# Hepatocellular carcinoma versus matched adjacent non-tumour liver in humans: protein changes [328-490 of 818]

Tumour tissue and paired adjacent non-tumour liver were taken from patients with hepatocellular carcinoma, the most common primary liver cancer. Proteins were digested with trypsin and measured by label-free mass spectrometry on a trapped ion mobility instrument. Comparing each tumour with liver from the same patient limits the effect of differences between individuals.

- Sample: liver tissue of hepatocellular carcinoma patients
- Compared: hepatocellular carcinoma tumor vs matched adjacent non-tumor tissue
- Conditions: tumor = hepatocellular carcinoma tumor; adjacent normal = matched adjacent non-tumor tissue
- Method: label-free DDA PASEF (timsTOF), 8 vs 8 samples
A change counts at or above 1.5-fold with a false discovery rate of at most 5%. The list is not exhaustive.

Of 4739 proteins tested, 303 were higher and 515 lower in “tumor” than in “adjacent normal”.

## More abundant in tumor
- BROX, BRO1 domain-containing protein BROX | 2-fold, q=0.01
- NAP1L4, Nucleosome assembly protein 1-like 4 | 2-fold, q=0.02
- UBE2Z, Ubiquitin-conjugating enzyme E2 Z | 2-fold, q=0.03
- MRPS30, Large ribosomal subunit protein mL65 | 2-fold, q=0.04
- ANP32B, Acidic leucine-rich nuclear phosphoprotein 32 family member B | 2-fold, q=0.03
- GPD2, Glycerol-3-phosphate dehydrogenase, mitochondrial | 2-fold, q=0.04
- CSTF1, Cleavage stimulation factor subunit 1 | 2-fold, q=0.02
- CASP3, Caspase-3 | 2-fold, q=0.04
- DYNLT3, Dynein light chain Tctex-type 3 | 2-fold, q=0.04
- GSK3A, Glycogen synthase kinase-3 alpha | 2-fold, q=0.03
- SET, Protein SET | 1.9-fold, q=0.01
- TM9SF1, Transmembrane 9 superfamily member 1 | 1.9-fold, q=0.01
- VBP1, Prefoldin subunit 3 | 1.9-fold, q=0.03
- HEXB, Beta-hexosaminidase subunit beta | 1.9-fold, q=0.03
- NDUFAF2, NADH dehydrogenase [ubiquinone] 1 alpha subcomplex assembly factor 2 | 1.9-fold, q=0.04
- FKBP9, Peptidyl-prolyl cis-trans isomerase FKBP9 | 1.9-fold, q=0.03
- CSTB, Cystatin-B | 1.9-fold, q=0.02
- TPD52L2, Tumor protein D54 | 1.9-fold, q=0.04
- PRMT1, Protein arginine N-methyltransferase 1 | 1.9-fold, q=0.02
- PDCL3, Phosducin-like protein 3 | 1.9-fold, q=0.04
- TTC9C, Tetratricopeptide repeat protein 9C | 1.9-fold, q=0.03
- TAGLN2, Transgelin-2 | 1.9-fold, q=0.02
- UFD1, Ubiquitin recognition factor in ER-associated degradation protein 1 | 1.9-fold, q=0.02
- TOMM40, Mitochondrial import receptor subunit TOM40 homolog | 1.9-fold, q=0.03
- PGP, Glycerol-3-phosphate phosphatase | 1.9-fold, q=0.03
- PURB, Transcriptional regulator protein Pur-beta | 1.9-fold, q=0.01
- ATP2C1, Calcium-transporting ATPase type 2C member 1 | 1.9-fold, q=0.03
- HM13, Signal peptide peptidase | 1.9-fold, q=0.009
- RUVBL1, RuvB-like 1 | 1.9-fold, q=0.02
- TATDN1, Deoxyribonuclease TATDN1 | 1.9-fold, q=0.03
- YBX1, Y-box-binding protein 1 | 1.9-fold, q=0.004
- COL18A1, Collagen alpha-1(XVIII) chain | 1.9-fold, q=0.05
- MRRF, Ribosome-recycling factor, mitochondrial | 1.9-fold, q=0.04
- GPAA1, GPI-anchor transamidase component GPAA1 | 1.9-fold, q=0.04
- TMPO, Lamina-associated polypeptide 2, isoform alpha | 1.9-fold, q=0.02
- TXNL1, Thioredoxin-like protein 1 | 1.9-fold, q=0.02
- HSPH1, Heat shock protein 105 kDa | 1.9-fold, q=0.02
- ZPR1, Zinc finger protein ZPR1 | 1.9-fold, q=0.04
- C5, Complement C5 | 1.9-fold, q=0.04
- TOR1AIP1, Torsin-1A-interacting protein 1 | 1.9-fold, q=0.02
- ANXA2, Annexin A2 | 1.9-fold, q=0.03
- SRA1, Steroid receptor RNA activator 1 | 1.8-fold, q=0.02
- AGT, Angiotensinogen | 1.8-fold, q=0.04
- UBA3, NEDD8-activating enzyme E1 catalytic subunit | 1.8-fold, q=0.04
- MAN2A1, Alpha-mannosidase 2 | 1.8-fold, q=0.04
- CUL4B, Cullin-4B | 1.8-fold, q=0.03
- TKT, Transketolase | 1.8-fold, q=0.05
- HSPA4, Heat shock 70 kDa protein 4 | 1.8-fold, q=0.01
- TPD52, Tumor protein D52 | 1.8-fold, q=0.02
- CCDC50, Coiled-coil domain-containing protein 50 | 1.8-fold, q=0.04
- SF1, Splicing factor 1 | 1.8-fold, q=0.01
- IPO7, Importin-7 | 1.8-fold, q=0.01
- TM9SF4, Transmembrane 9 superfamily member 4 | 1.8-fold, q=0.02
- SCYL2, SCY1-like protein 2 | 1.8-fold, q=0.04
- USP39, Ubiquitin carboxyl-terminal hydrolase 39 | 1.8-fold, q=0.02
- HCFC1, Host cell factor 1 | 1.8-fold, q=0.04
- CD46, Membrane cofactor protein | 1.8-fold, q=0.04
- CKAP4, Cytoskeleton-associated protein 4 | 1.8-fold, q=0.02
- APIP, Methylthioribulose-1-phosphate dehydratase | 1.8-fold, q=0.01
- CSTF3, Cleavage stimulation factor subunit 3 | 1.8-fold, q=0.03
- MRTO4, mRNA turnover protein 4 homolog | 1.8-fold, q=0.03
- TM9SF3, Transmembrane 9 superfamily member 3 | 1.8-fold, q=0.01
- RBM12, RNA-binding protein 12 | 1.8-fold, q=0.03
- NRDC, Nardilysin | 1.8-fold, q=0.03
- NAA50, N-alpha-acetyltransferase 50 | 1.8-fold, q=0.01
- DENR, Density-regulated protein | 1.8-fold, q=0.04
- TIPRL, TIP41-like protein | 1.8-fold, q=0.03
- MAPK1, Mitogen-activated protein kinase 1 | 1.8-fold, q=0.03
- NCBP1, Nuclear cap-binding protein subunit 1 | 1.8-fold, q=0.02
- MAP4, Microtubule-associated protein 4 | 1.8-fold, q=0.04
- SEC23B, Protein transport protein Sec23B | 1.8-fold, q=0.02
- TRMT112, Multifunctional methyltransferase subunit TRM112-like protein | 1.8-fold, q=0.03
- TOMM22, Mitochondrial import receptor subunit TOM22 homolog | 1.8-fold, q=0.02
- HNRNPAB, Heterogeneous nuclear ribonucleoprotein A/B | 1.7-fold, q=0.02
- SERPINH1, Serpin H1 | 1.7-fold, q=0.05
- DAP3, Small ribosomal subunit protein mS29 | 1.7-fold, q=0.05
- THOC2, THO complex subunit 2 | 1.7-fold, q=0.03
- USP14, Ubiquitin carboxyl-terminal hydrolase 14 | 1.7-fold, q=0.01
- RUVBL2, RuvB-like 2 | 1.7-fold, q=0.03
- FUNDC2, FUN14 domain-containing protein 2 | 1.7-fold, q=0.03
- AMBP, Protein AMBP | 1.7-fold, q=0.02

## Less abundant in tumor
- CYP4F3, Cytochrome P450 4F3 | 3.6-fold, q=0.03
- GOT2, Aspartate aminotransferase, mitochondrial | 3.6-fold, q=0.01
- CLYBL, Citramalyl-CoA lyase, mitochondrial | 3.6-fold, q=0.03
- LIMS2, LIM and senescent cell antigen-like-containing domain protein 2 | 3.6-fold, q=0.02
- TGFB1I1, Transforming growth factor beta-1-induced transcript 1 protein | 3.6-fold, q=0.03
- BCKDHB, 2-oxoisovalerate dehydrogenase subunit beta, mitochondrial | 3.6-fold, q=0.01
- SLC22A7, Solute carrier family 22 member 7 | 3.5-fold, q=0.03
- NUDT6, Nucleoside diphosphate-linked moiety X motif 6 | 3.5-fold, q=0.03
- PCCB, Propionyl-CoA carboxylase beta chain, mitochondrial | 3.5-fold, q=0.01
- COBLL1, Cordon-bleu protein-like 1 | 3.5-fold, q=0.04
- AK4, Adenylate kinase 4, mitochondrial | 3.5-fold, q=0.03
- MTTP, Microsomal triglyceride transfer protein large subunit | 3.5-fold, q=0.004
- SULT1A2, Sulfotransferase 1A2 | 3.5-fold, q=0.03
- ACAA1, 3-ketoacyl-CoA thiolase, peroxisomal | 3.5-fold, q=0.006
- PIK3AP1, Phosphoinositide 3-kinase adapter protein 1 | 3.4-fold, q=0.05
- GBE1, 1,4-alpha-glucan-branching enzyme | 3.4-fold, q=0.01
- NAT8, N-acetyltransferase 8 | 3.4-fold, q=0.03
- SELENBP1, Methanethiol oxidase | 3.4-fold, q=0.02
- FAHD2A, Oxaloacetate tautomerase FAHD2A, mitochondrial | 3.4-fold, q=0.003
- AOX1, Aldehyde oxidase | 3.4-fold, q=0.01
- ABCA6, ATP-binding cassette sub-family A member 6 | 3.3-fold, q=0.04
- CLRN3, Clarin-3 | 3.3-fold, q=0.03
- CRYL1, Lambda-crystallin homolog | 3.3-fold, q=0.01
- AOC3, Amine oxidase [copper-containing] 3 | 3.3-fold, q=0.03
- PDE2A, cGMP-dependent 3',5'-cyclic phosphodiesterase | 3.3-fold, q=0.04
- MMAA, Methylmalonic aciduria type A protein, mitochondrial | 3.3-fold, q=0.02
- ETFDH, Electron transfer flavoprotein-ubiquinone oxidoreductase, mitochondrial | 3.3-fold, q=0.007
- IFIT1, Antiviral innate immune response effector IFIT1 | 3.3-fold, q=0.02
- ARG1, Arginase-1 | 3.3-fold, q=0.02
- BCKDHA, 2-oxoisovalerate dehydrogenase subunit alpha, mitochondrial | 3.3-fold, q=0.01
- MLYCD, Malonyl-CoA decarboxylase, mitochondrial | 3.3-fold, q=0.008
- SHMT1, Serine hydroxymethyltransferase, cytosolic | 3.3-fold, q=0.007
- UGT2B17, UDP-glucuronosyltransferase 2B17 | 3.3-fold, q=0.02
- KMO, Kynurenine 3-monooxygenase | 3.2-fold, q=0.03
- SDSL, Serine dehydratase-like | 3.2-fold, q=0.03
- SLCO1B1, Solute carrier organic anion transporter family member 1B1 | 3.2-fold, q=0.02
- SEPTIN4, Septin-4 | 3.2-fold, q=0.03
- FARP1, FERM, ARHGEF and pleckstrin domain-containing protein 1 | 3.2-fold, q=0.02
- CA5A, Carbonic anhydrase 5A, mitochondrial | 3.2-fold, q=0.03
- CA2, Carbonic anhydrase 2 | 3.2-fold, q=0.02
- PHKA2, Phosphorylase b kinase regulatory subunit alpha, liver isoform | 3.2-fold, q=0.01
- GLS2, Glutaminase liver isoform, mitochondrial | 3.2-fold, q=0.03
- ATP11C, Phospholipid-transporting ATPase IG | 3.2-fold, q=0.02
- DAO, D-amino-acid oxidase | 3.2-fold, q=0.03
- HADH, Hydroxyacyl-coenzyme A dehydrogenase, mitochondrial | 3.2-fold, q=0.008
- GPX2, Glutathione peroxidase 2 | 3.1-fold, q=0.004
- IQGAP2, Ras GTPase-activating-like protein IQGAP2 | 3.1-fold, q=0.01
- CAT, Catalase | 3.1-fold, q=0.01
- SEC24B, Protein transport protein Sec24B | 3.1-fold, q=0.009
- MSRA, Mitochondrial peptide methionine sulfoxide reductase | 3.1-fold, q=0.004
- ARF6, ADP-ribosylation factor 6 | 3.1-fold, q=0.005
- ERLIN1, Erlin-1 | 3.1-fold, q=0.005
- MCCC1, Methylcrotonoyl-CoA carboxylase subunit alpha, mitochondrial | 3.1-fold, q=0.03
- ABHD14B, Putative protein-lysine deacylase ABHD14B | 3.1-fold, q=0.004
- SHPK, Sedoheptulokinase | 3.1-fold, q=0.002
- FMO4, Dimethylaniline monooxygenase [N-oxide-forming] 4 | 3.1-fold, q=0.02
- NADK2, NAD kinase 2, mitochondrial | 3.1-fold, q=0.01
- KANK2, KN motif and ankyrin repeat domain-containing protein 2 | 3.1-fold, q=0.02
- MACROD1, ADP-ribose glycohydrolase MACROD1 | 3.1-fold, q=0.007
- ALG11, GDP-Man:Man(3)GlcNAc(2)-PP-Dol alpha-1,2-mannosyltransferase | 3-fold, q=0.005
- CGN, Cingulin | 3-fold, q=0.03
- PGM1, Phosphoglucomutase-1 | 3-fold, q=0.004
- ECHS1, Enoyl-CoA hydratase, mitochondrial | 3-fold, q=0.01
- PEX11G, Peroxisomal membrane protein 11C | 3-fold, q=0.04
- PHLDB2, Pleckstrin homology-like domain family B member 2 | 3-fold, q=0.04
- PDLIM2, PDZ and LIM domain protein 2 | 3-fold, q=0.01
- LMO7, LIM domain only protein 7 | 3-fold, q=0.02
- ACOT1, Acyl-coenzyme A thioesterase 1 | 3-fold, q=0.02
- UGT2B4, UDP-glucuronosyltransferase 2B4 | 3-fold, q=0.01
- ECHDC1, Ethylmalonyl-CoA decarboxylase | 3-fold, q=0.006
- LILRB5, Leukocyte immunoglobulin-like receptor subfamily B member 5 | 3-fold, q=0.03
- HDAC6, Protein deacetylase HDAC6 | 3-fold, q=0.008
- FDXR, NADPH:adrenodoxin oxidoreductase, mitochondrial | 3-fold, q=0.006
- TUFM, Elongation factor Tu, mitochondrial | 3-fold, q=0.02
- EHHADH, Peroxisomal bifunctional enzyme | 3-fold, q=0.008
- ACSF2, Medium-chain acyl-CoA ligase ACSF2, mitochondrial | 3-fold, q=0.03
- DHRS4, Dehydrogenase/reductase SDR family member 4 | 2.9-fold, q=0.005
- ASL, Argininosuccinate lyase | 2.9-fold, q=0.03
- RNF170, E3 ubiquitin-protein ligase RNF170 | 2.9-fold, q=0.004
- PHKG2, Phosphorylase b kinase gamma catalytic chain, liver/testis isoform | 2.9-fold, q=0.01
- UGT1A9, UDP-glucuronosyltransferase 1A9 | 2.9-fold, q=0.03
- HSD17B2, 17-beta-hydroxysteroid dehydrogenase type 2 | 2.9-fold, q=0.02